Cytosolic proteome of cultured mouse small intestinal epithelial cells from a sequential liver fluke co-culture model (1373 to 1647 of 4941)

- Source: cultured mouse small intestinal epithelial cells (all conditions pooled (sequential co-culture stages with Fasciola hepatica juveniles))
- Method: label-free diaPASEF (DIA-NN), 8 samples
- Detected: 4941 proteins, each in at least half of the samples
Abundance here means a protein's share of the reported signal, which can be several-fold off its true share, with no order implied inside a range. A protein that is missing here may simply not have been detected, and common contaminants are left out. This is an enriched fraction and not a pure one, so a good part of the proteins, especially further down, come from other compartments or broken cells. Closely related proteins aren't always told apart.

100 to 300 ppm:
Acadl [P51174]; Adprh [P54923]; Akt1 [P31750]; Aldh4a1 [Q8CHT0]; Anapc2 [Q8BZQ7]; Ankrd17 [Q99NH0]; Ap1g1 [P22892]; Ap3b1 [Q9Z1T1]; Arhgap1 [Q5FWK3]; Asf1a [Q9CQE6]; Asl [Q91YI0]; Atp6v1c1 [Q9Z1G3]; Btf3 [Q64152]; Btf3l4 [Q9CQH7]; Casp7 [P97864]; Casp8 [O89110]; Ccdc6 [D3YZP9]; Cd200 [O54901]; Cd2ap [Q9JLQ0]; Cdc23 [Q8BGZ4]; Cdh5 [P55284]; Col18a1 [P39061]; Commd3 [Q63829]; Cox5a [P12787]; Csnk1a1 [Q8BK63]; Dnajc2 [P54103]; Dph5 [Q9CWQ0]; Dync1i2 [O88487]; Dynlrb1 [P62627]; Eif2b3 [B1AUN2].
Gapvd1 [Q6PAR5]; Gbp9 [Q8BTS3]; Gne [Q91WG8]; Gys1 [Q9Z1E4]; Hcfc1 [Q61191]; Hmbs [P22907]; Irgq [Q8VIM9]; Itgb3 [O54890]; Jpt2 [Q6PGH2]; Lpp [Q8BFW7]; Lsm12 [Q9D0R8]; Mad2l1 [Q9Z1B5]; Man2b2 [O54782]; Map7d1 [A2AJI0]; Matr3 [Q8K310]; Mia2 [Q91ZV0]; Mms19 [Q9D071]; Myh10 [Q61879]; Naxe [Q8K4Z3]; Ncbp1 [Q3UYV9]; Necap1 [Q9CR95]; Nln [Q91YP2]; Nop58 [Q6DFW4]; Nsf [P46460]; Nt5c [Q9JM14]; Nudcd1 [Q6PIP5]; Nudt2 [P56380]; Nudt3 [Q9JI46]; Nxf1 [Q99JX7]; Pdcd5 [P56812].
Pdcl [Q9DBX2]; Plcb3 [P51432]; Plod2 [Q9R0B9]; Plp2 [Q9R1Q7]; Polr2b [Q8CFI7]; Ppp6c [Q9CQR6]; Prkaa1 [Q5EG47]; Ptbp3 [Q8BHD7]; Pura [P42669]; Pus1 [Q9WU56]; Rela [Q04207]; Ripor1 [Q68FE6]; Rnf7 [Q9WTZ1]; Rpia [P47968]; Rpn2 [Q9DBG6]; Sar1b [Q9CQC9]; Sdha [Q8K2B3]; Sec61b [Q9CQS8]; Sik3 [Q6P4S6]; Sqstm1 [Q64337]; Srrm2 [Q8BTI8]; Sugt1 [Q9CX34]; Thrap3 [Q569Z6]; Ubl4a [P21126]; Ufc1 [Q9CR09]; Vdac3 [Q60931]; Xpo7 [Q9EPK7]; Xpot [Q9CRT8]; Ykt6 [Q9CQW1].

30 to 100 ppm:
Aamp [J3QN89]; Aarsd1 [Q3THG9]; Acot9 [Q9R0X4]; Acsf2 [Q8VCW8]; Acy1 [Q99JW2]; Ada [P03958]; Adgrf5 [G5E8Q8]; Adgrg1 [Q8K209]; Adi1 [Q99JT9]; Ahcyl2/Ahcyl1 [Q68FL4]; Ak3 [Q9WTP7]; Ampd3 [O08739]; Anapc4 [Q91W96]; Ap1m1 [P35585]; Arfip1 [G5E8V9]; Arih1 [Q9Z1K5]; Armc8 [Q9DBR3]; Atp6v1b2 [P62814]; Atp6v1h [Q8BVE3]; Atxn2 [O70305].
Babam1 [Q3UI43]; Babam2 [Q8K3W0]; Bag3 [Q9JLV1]; Bcam [Q9R069]; Bcar1 [Q61140]; Bcat1 [P24288]; Bclaf1 [Q8K019]; Birc6 [O88738]; Brox [Q8K2Q7]; Capza1 [P47753]; Cast [P51125]; Ccar1 [Q8CH18]; Cdc5l [Q6A068]; Cdc73 [Q8JZM7]; Cdipt [Q8VDP6]; Cep170 [Q6A065]; Cfap20 [Q8BTU1]; Chd4 [Q6PDQ2]; Ciao2b [Q9D187]; Cnot3 [Q8K0V4].
Cnot9 [Q9JKY0]; Coasy [Q9DBL7]; Cog5 [Q8C0L8]; Col4a2 [P08122]; Colgalt1 [Q8K297]; Comt [O88587]; Cops8 [Q8VBV7]; Cpsf6 [Q6NVF9]; Ctc1 [Q5SUQ9]; Ctps2 [P70303]; Ctsa [P16675]; Cul2 [Q9D4H8]; Cul4b [A2A432]; Cul5 [Q9D5V5]; Cwc15 [Q9JHS9]; Dad1 [P61804]; Dctn1 [O08788]; Ddx19a [Q61655]; Diaph1 [O08808]; Dkc1 [Q9ESX5].
Dld [O08749]; Dnmt1 [P13864]; Dnttip2 [Q8R2M2]; Eif2d [Q61211]; Enpp5 [Q9EQG7]; Eny2 [Q9JIX0]; Eogt [Q8BYW9]; Eps15 [P42567]; Eps15l1 [Q60902]; G3bp2 [P97379]; Galc [P54818]; Gatd3 [Q9D172]; Gclc [P97494]; Gmds [Q8K0C9]; Gng12 [Q9DAS9]; Gnpda1 [O88958]; Golph3 [Q9CRA5]; Gpx4 [O70325]; Grwd1 [Q810D6]; Gsta4 [P24472].
Heatr3 [Q8BQM4]; Hnrnph2 [P70333]; Hnrnpll [Q921F4]; Hnrnpr [Q8VHM5]; Iah1 [Q9DB29]; Ilf2 [Q9CXY6]; Impa2 [Q91UZ5]; Itgav [P43406]; Klc1 [O88447]; Lactb2 [Q99KR3]; Larp1 [Q6ZQ58]; Lgmn [O89017]; Lman1 [Q9D0F3]; Lrpap1 [P55302]; Macroh2a1 [Q9QZQ8]; Manf [Q9CXI5]; Map3k20 [Q9ESL4]; Mfge8 [P21956]; Mon2 [Q80TL7]; Morf4l2 [Q9R0Q4].
Msh2 [P43247]; Mthfd1l [Q3V3R1]; Mtrex [Q9CZU3]; Naa20 [P61600]; Napa [Q9DB05]; Ndufs1 [Q91VD9]; Nek9 [Q8K1R7]; Nemf [Q8CCP0]; Nherf2 [Q9JHL1]; Nhlrc2 [Q8BZW8]; Nploc4 [P60670]; Nt5c2 [Q3V1L4]; Numa1 [E9Q7G0]; Osbp [Q3B7Z2]; Osgep [Q8BWU5]; Pabpn1 [Q8CCS6]; Pak3/Pak2 [Q61036]; Papola [Q61183]; Parvb [Q9ES46]; Pcmt1 [P23506].
Pcyt1a [P49586]; Pgrmc1 [O55022]; Picalm [Q7M6Y3]; Pik3c2a [Q61194]; Pla2g15 [Q8VEB4]; Plpbp [Q9Z2Y8]; Plscr3 [Q9JIZ9]; Polr2a [P08775]; Ppig [A2AR02]; Ppm1a [P49443]; Ppp1r12a [Q9DBR7]; Ppp2r5e [Q61151]; Prkar2a [P12367]; Prkcd [P28867]; Psip1 [Q99JF8]; Pter [Q60866]; Ptpn23 [Q6PB44]; Pym1 [Q8CHP5]; Rab10 [P61027]; Rab11fip5 [Q8R361].
Rab3gap2 [Q8BMG7]; Rabgef1 [Q9JM13]; Rai14 [Q9EP71]; Rap1b [Q99JI6]; Rbm8a [Q9CWZ3]; Rbmxl1 [Q91VM5]; Rpa2 [Q62193]; Rpn1 [Q91YQ5]; Scyl1 [Q9EQC5]; Sec23a [Q01405]; Sec23b [Q9D662]; Septin4 [P28661]; Sh3gl1 [Q62419]; Sh3glb1 [Q9JK48]; Smarca1/Smarca5 [Q6PGB8]; Snap29 [Q9ERB0]; Snx1 [Q9WV80]; Sord [Q64442]; Srpra [Q9DBG7]; Stk24 [Q99KH8].
Stk3 [Q9JI10]; Stom [P54116]; Strn3 [Q9ERG2]; Supt5h [O55201]; Surf4 [Q64310]; Tbc1d15 [Q9CXF4]; Tcerg1 [Q8CGF7]; Thbs1 [P35441]; Thumpd3 [P97770]; Tmed5 [Q9CXE7]; Tmed9 [Q99KF1]; Tnks1bp1 [P58871]; Triobp [Q99KW3]; Uba3 [Q8C878]; Ube2r2 [Q6ZWZ2]; Ubr5 [Q80TP3]; Uck2 [Q99PM9]; Uckl1 [Q91YL3]; Utrn [E9Q6R7]; Vamp3 [P63024].
Vps16 [Q920Q4]; Wasf2 [Q8BH43]; Wipi2 [Q80W47]; Xpo5 [Q924C1]; Xrn2 [Q9DBR1]; Zc3h15 [Q3TIV5].